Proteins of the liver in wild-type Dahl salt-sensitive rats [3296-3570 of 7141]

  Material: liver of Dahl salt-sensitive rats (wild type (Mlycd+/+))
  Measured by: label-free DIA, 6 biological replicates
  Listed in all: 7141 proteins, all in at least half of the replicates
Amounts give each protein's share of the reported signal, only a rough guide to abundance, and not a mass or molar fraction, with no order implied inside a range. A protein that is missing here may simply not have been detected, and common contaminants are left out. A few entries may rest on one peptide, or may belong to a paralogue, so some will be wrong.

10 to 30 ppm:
  A0A0G2JW03
  A0A0G2K916
  A0A8I5ZN24
  A0A8I6A193
  A0A8I6A5U2
  A0A8I6A7L5
  A0A8I6GB94
  A3KNA0
  AABR07006081.1, Golgi apparatus membrane protein TVP23 homolog
  Abca1, P-type phospholipid transporter
  Abhd12, Lysophosphatidylserine lipase ABHD12
  Abhd13, Protein ABHD13
  Abhd16a, Phosphatidylserine lipase ABHD16A
  Abhd4, (Lyso)-N-acylphosphatidylethanolamine lipase
  Abi3, ABI gene family member 3
  Abraxas2, Abraxas 2, BRISC complex subunit
  Actg2, Actin, gamma-enteric smooth muscle
  Adprh, ADP-ribosylhydrolase ARH1
  Adss1, Adenylosuccinate synthetase isozyme 1
  Agfg2, ArfGAP with FG repeats 2
  Ahsg, Alpha-2-HS-glycoprotein
  Akap17a, A-kinase anchoring protein 17A
  Akap2, A-kinase anchor protein 2
  Akt1s1, AKT1 substrate 1
  Angptl3, Angiopoietin-related protein 3
  Ankrd44, Ankyrin repeat domain 44
  Apbb1ip, Amyloid beta A4 precursor protein-binding family B member 1-interacting protein
  Apoh, Beta-2-glycoprotein 1
  Arih2, E3 ubiquitin-protein ligase ARIH2
  Arsa, Arylsulfatase A
  Ascc3, Activating signal cointegrator 1 complex subunit 3
  Atg16l1, Autophagy-related protein 16-1
  B0BN68
  B1H264
  B2RYJ2
  Baz1b, Tyrosine-protein kinase BAZ1B
  Bcas3, BCAS3 microtubule associated cell migration factor
  Bcl7c, BAF chromatin remodeling complex subunit BCL7C
  Bloc1s1, Biogenesis of lysosome-related organelles complex 1 subunit 1
  Btf3, Transcription factor BTF3
  Bzw2, eIF5-mimic protein 1
  C1galt1c1, C1GALT1-specific chaperone 1
  C8a, Complement C8 alpha chain
  Ca8, Carbonic anhydrase-related protein
  Cant1, Soluble calcium-activated nucleotidase 1
  Capg, Macrophage-capping protein
  Cbr3, Carbonyl reductase [NADPH] 3
  Ccdc43, Coiled-coil domain-containing protein 43
  Cd14, Monocyte differentiation antigen CD14
  Cd36, Platelet glycoprotein 4
  Cdk11b, Cyclin-dependent kinase 11B
  Celf1, CUGBP Elav-like family member 1
  Cemip2, hyaluronoglucosaminidase
  Ces1dl1, Carboxylic ester hydrolase
  Ciao2b, Cytosolic iron-sulfur assembly component 2B
  Cic, Protein capicua homolog
  Ckap5, Cytoskeleton-associated protein 5
  Clcc1, Chloride channel CLIC-like protein 1
  Cnot9, CCR4-NOT transcription complex subunit 9
  Cog1, Conserved oligomeric Golgi complex subunit 1
  Col6a6, Collagen type VI alpha 6 chain
  Comtd1, Catechol-O-methyltransferase domain containing 1
  Cpb2, Carboxypeptidase B2
  Cpn2, Carboxypeptidase N subunit 2
  Cpsf1, Cleavage and polyadenylation specific factor 1
  Cpsf2, Cleavage and polyadenylation specificity factor subunit 2
  Cpsf3, Cleavage and polyadenylation specific factor 3
  Creld1, Protein disulfide isomerase Creld1
  Cript, Cysteine-rich PDZ-binding protein
  Crot, Peroxisomal carnitine O-octanoyltransferase
  Cul3, Cullin-3
  Cyb5r4, Cytochrome b5 reductase 4
  D3ZEH6
  Dcakd, Dephospho-CoA kinase domain-containing protein
  Dctn4, Dynactin subunit 4
  Ddo, D-aspartate oxidase
  Ddrgk1, DDRGK domain-containing protein 1
  Dennd4c, DENN domain containing 4C
  Depdc7, DEP domain-containing protein 7
  Dhx30, ATP-dependent RNA helicase DHX30
  Dio1, Type I iodothyronine deiodinase
  Dmac2l, ATP synthase subunit s, mitochondrial
  Dnajb6, DnaJ homolog subfamily B member 6
  Dnajc13, DnaJ heat shock protein family (Hsp40) member C13
  Dph5, diphthine methyl ester synthase
  Dpysl3, Dihydropyrimidinase-related protein 3
  Dus3l, tRNA-dihydrouridine(47) synthase [NAD(P)(+)]-like
  Ears2, Nondiscriminating glutamyl-tRNA synthetase EARS2, mitochondrial
  Edem1, alpha-1,2-Mannosidase
  Ehd4, EH-domain containing 4
  Eif2b2, Translation initiation factor eIF2B subunit beta
  Enpp3, Ectonucleotide pyrophosphatase/phosphodiesterase family member 3
  Epb41l5, Band 4.1-like protein 5
  Erbb3, Receptor tyrosine-protein kinase erbB-3
  Exoc1, Exocyst complex component 1
  Exoc4, Exocyst complex component 4
  Exoc5, Exocyst complex component 5
  Exoc6b, Exocyst complex component
  Exosc9, Exosome complex component RRP45
  Fam120b, Constitutive coactivator of peroxisome proliferator-activated receptor gamma
  Fam135a, Family with sequence similarity 135, member A
  Gabarapl2, Gamma-aminobutyric acid receptor-associated protein-like 2
  Ganc, Glucosidase, alpha; neutral C
  Gba1, Glucosylceramidase
  Gbp2, Guanylate-binding protein 2
  Gga1, Golgi associated, gamma adaptin ear containing, ARF binding protein 1
  Gigyf2, GRB10 interacting GYF protein 2
  Glyr1, Cytokine-like nuclear factor N-PAC
  Gna13, Guanine nucleotide-binding protein subunit alpha-13
  Gnaq, Guanine nucleotide-binding protein G(q) subunit alpha
  Gosr1, Golgi SNAP receptor complex member 1
  Gpkow, G-patch domain and KOW motifs-containing protein
  Gripap1, GRIP1-associated protein 1
  Gsta5, Glutathione S-transferase alpha-5
  Gsta6, Glutathione S-transferase A6
  Gtpbp1, GTP-binding protein 1
  Gtpbp4, GTP-binding protein 4
  Hddc3, Guanosine-3',5'-bis(diphosphate) 3'-pyrophosphohydrolase MESH1
  Hectd3, E3 ubiquitin-protein ligase HECTD3
  Herc2, E3 ubiquitin-protein ligase HERC2
  Hmgb3l1, High mobility group protein B3
  Hycc2, Hyccin PI4KA lipid kinase complex subunit 2
  Idnk, Probable gluconokinase
  Ido2, Indoleamine 2,3-dioxygenase 2
  Ifit3, Interferon-induced protein with tetratricopeptide repeats 3
  Impa2, Inositol monophosphatase 2
  Ints11, Integrator complex subunit 11
  Iqsec1, IQ motif and SEC7 domain-containing protein 1
  Irf6, Interferon regulatory factor 6
  Isg15, Ubiquitin-like protein ISG15
  Itgb2, Integrin beta
  Khnyn, KH and NYN domain containing
  Klhdc7a, Kelch domain containing 7A
  Kpna4, Karyopherin subunit alpha 4
  Ldlr, Low-density lipoprotein receptor
  Lias, Lipoyl synthase, mitochondrial
  Lmf2, Lipase maturation factor 2
  Lpgat1l1, LRRGT00013
  Lrrc57, Leucine-rich repeat-containing protein 57
  Mapk10, Mitogen-activated protein kinase 10
  Mark3, MAP/microtubule affinity-regulating kinase 3
  Mettl13, eEF1A lysine and N-terminal methyltransferase
  Mettl26, Methyltransferase-like 26
  Mettl9, Methyltransferase 9, His-X-His N1(pi)-histidine
  Mfap4, Microfibril associated protein 4
  Mmab, Corrinoid adenosyltransferase MMAB
  Mrpl1, Mitochondrial ribosomal protein L1
  Mrpl48, Mitochondrial ribosomal protein L48
  Mrps10, Small ribosomal subunit protein uS10m
  Mtor, Serine/threonine-protein kinase mTOR
  Mtpap, Mitochondrial poly(A) polymerase
  Myo1f, Myosin IF
  Myo5b, Unconventional myosin-Vb
  Nagk, N-acetyl-D-glucosamine kinase
  Naglu, Alpha-N-acetylglucosaminidase
  Ncald, Neurocalcin-delta
  Nek6, Serine/threonine-protein kinase Nek6
  Nek7, Serine/threonine-protein kinase Nek7
  Neu1, Sialidase-1
  Nop14, NOP14 nucleolar protein
  Nos1ap, Carboxyl-terminal PDZ ligand of neuronal nitric oxide synthase protein
  Nos3, Nitric oxide synthase 3
  Npm3, Nucleoplasmin-3
  Nt5c3b, 7-methylguanosine phosphate-specific 5'-nucleotidase
  Nub1, NEDD8 ultimate buster 1
  Nubpl, Iron-sulfur cluster transfer protein NUBPL
  Nudcd1, NudC domain-containing protein 1
  Nudt4, Diphosphoinositol polyphosphate phosphohydrolase 2
  Nup54, Nuclear pore complex protein Nup54
  Oma1, Metalloendopeptidase OMA1, mitochondrial
  Osbpl8, Oxysterol-binding protein
  Otud4, ubiquitinyl hydrolase 1
  Oxnad1, Oxidoreductase NAD-binding domain-containing protein 1
  Oxr1, Oxidation resistance protein 1
  Pak4, non-specific serine/threonine protein kinase
  Pbrm1, Polybromo 1
  Pdcd11, Protein RRP5 homolog
  Pds5a, Sister chromatid cohesion protein PDS5 homolog A
  Pelp1, Proline-, glutamic acid- and leucine-rich protein 1
  Pex12, Peroxisome assembly protein 12
  Phka2, Phosphorylase b kinase regulatory subunit
  Pi4k2a, Phosphatidylinositol 4-kinase type 2-alpha
  Plaat3, Phospholipase A and acyltransferase 3
  Plcb1, 1-phosphatidylinositol 4,5-bisphosphate phosphodiesterase beta-1
  Plscr3, Phospholipid scramblase 3
  Ppial4g, Peptidyl-prolyl cis-trans isomerase
  Ppp1r12a, Protein phosphatase 1 regulatory subunit 12A
  Prkra, Interferon-inducible double-stranded RNA-dependent protein kinase activator A
  Proz, Vitamin K-dependent protein Z
  Prpf3, Pre-mRNA processing factor 3
  Prpf4, U4/U6 small nuclear ribonucleoprotein Prp4
  Prrc2a, Protein PRRC2A
  Psip1, PC4 and SFRS1-interacting protein
  Psme1-ps1, Proteasome activator complex subunit 1
  Psme4, Proteasome activator complex subunit 4
  Ptbp3, Polypyrimidine tract-binding protein 3
  Ptpn1, Tyrosine-protein phosphatase non-receptor type 1
  Ptprz1, Receptor-type tyrosine-protein phosphatase zeta
  Q4G067
  Q5RJK9
  Q5XIB8
  Rabep2, Rab GTPase-binding effector protein 2
  Rad50, DNA repair protein RAD50
  Ralb, Ras-related protein Ral-B
  Ranbp10, RAN binding protein 10
  Rbm10, RNA-binding protein 10
  Rbmx, RNA-binding motif protein, X chromosome
  Rcsd1, RCSD domain containing 1
  Relch, RAB11-binding protein RELCH
  Rint1, RAD50-interacting protein 1
  Rmc1, Regulator of MON1-CCZ1 complex
  Rnf2, E3 ubiquitin-protein ligase RING2
  Rpa2, Replication protein A 32 kDa subunit
  Rpe, Ribulose-phosphate 3-epimerase
  Rras2, RAS related 2
  S1pr1, Sphingosine 1-phosphate receptor 1
  Saraf, Store-operated calcium entry-associated regulatory factor
  Sdc4, Syndecan-4
  Sec24b, SEC24 homolog B, COPII coat complex component
  Serbp1, SERPINE1 mRNA-binding protein 1
  Sf3a2, Splicing factor 3A subunit 2
  Sgsh, N-sulfoglucosamine sulfohydrolase
  Shc1, SHC-transforming protein 1
  Slc22a8, Organic anion transporter 3
  Slc30a1, Proton-coupled zinc antiporter SLC30A1
  Smpd2, Sphingomyelin phosphodiesterase 2
  Snrpf, Small nuclear ribonucleoprotein F
  Snx15, Sorting nexin-15
  Snx17, Sorting nexin-17
  Sppl2a, Signal peptide peptidase-like 2A
  Srp14, Signal recognition particle 14 kDa protein
  Strn3, Striatin-3
  Sugt1, Protein SGT1 homolog
  Supt4h1, SPT4 homolog, DSIF elongation factor subunit
  Supt6h, Transcription elongation factor SPT6
  Synpo, Synaptopodin
  Syvn1, RING-type E3 ubiquitin transferase
  Tbc1d13, TBC1 domain family member 13
  Thap11, THAP domain-containing protein 11
  Thoc5, THO complex subunit 5 homolog
  Thoc6, THO complex subunit 6 homolog
  Timm10b, Mitochondrial import inner membrane translocase subunit Tim10 B
  Tmem176b, Transmembrane protein 176B
  Tmem259, Transmembrane protein 259
  Tmem53, Transmembrane protein 53
  Tmppe, Transmembrane protein with metallophosphoesterase domain
  Trappc11, Trafficking protein particle complex subunit 11
  Trappc12, Trafficking protein particle complex subunit 12
  Trappc2l, Trafficking protein particle complex subunit 2-like protein
  Trim56, E3 ubiquitin-protein ligase TRIM56
  Trmt1, tRNA (guanine(26)-N(2))-dimethyltransferase
  Tsfm, Elongation factor Ts, mitochondrial
  Ttc23l, Tetratricopeptide repeat domain 23-like
  Ttc39b, Tetratricopeptide repeat protein 39B
  Tubg1, Tubulin gamma-1 chain
  Txndc15, Thioredoxin domain-containing protein 15
  Txnl4a, N-terminal amino-acid N(alpha)-acetyltransferase NatA
  Tysnd1, Peroxisomal leader peptide-processing protease
  Ubp1, Upstream-binding protein 1
  Ubqln4, Ubiquilin-4
  Unc119b, Malectin
  Usp39, Ubiquitin carboxyl-terminal hydrolase 39
  Ust5r, Integral membrane transport protein UST5r
  Vma21, Vacuolar ATPase assembly factor VMA21
  Vps18, Vacuolar protein sorting-associated protein 18 homolog
  Vps36, Vacuolar protein-sorting-associated protein 36
  Vps51, Vacuolar protein sorting-associated protein 51 homolog
  Wdr45b, WD repeat domain phosphoinositide-interacting protein 3
  Wdr48, WD repeat-containing protein 48
  Xpnpep3, Xaa-Pro aminopeptidase 3
  Xrcc1, DNA repair protein XRCC1
  Zbtb20, Zinc finger and BTB domain containing 20
  Zc3h14, Zinc finger CCCH domain-containing protein 14
  Zfp598, RING-type E3 ubiquitin transferase
  Zw10, Centromere/kinetochore protein zw10 homolog